# TIMM8A, Mitochondrial import inner membrane translocase subunit Tim8 A, Bos taurus

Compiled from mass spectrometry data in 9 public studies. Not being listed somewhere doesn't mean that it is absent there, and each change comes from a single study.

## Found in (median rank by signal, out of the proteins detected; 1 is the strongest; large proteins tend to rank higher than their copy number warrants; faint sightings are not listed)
- liver | #460 of 720 (1 study)
- testis | #1200 of 4400 (1 study)
- soft palate epithelial cells (Bos taurus with Foot-and-mouth disease virus) | #1000 of 2400 (1 study)
- corpus luteum | #870 of 1700 (1 study)
- 4-6 cell embryo | #920 of 1600 (1 study)
- blastocyst | #1200 of 2000 (1 study)
- granulosa cells | #2000 of 4100 (1 study)
- rumen epithelium | #1800 of 3000 (1 study)
- kidney | #3500 of 5200 (1 study)

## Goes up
- estrous cycle day 8-12 vs day 5-7, in corpus luteum of German Fleckvieh dairy cows: 1.7-fold (n=8)

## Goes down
- estrous cycle day >18 vs day 13-17 (regression), in corpus luteum of German Fleckvieh dairy cows: 1.9-fold (n=8)

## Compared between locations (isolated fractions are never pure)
- endometrium vs oviduct, in Bos taurus decellularized extracellular matrix: 1.5-fold lower (n=10)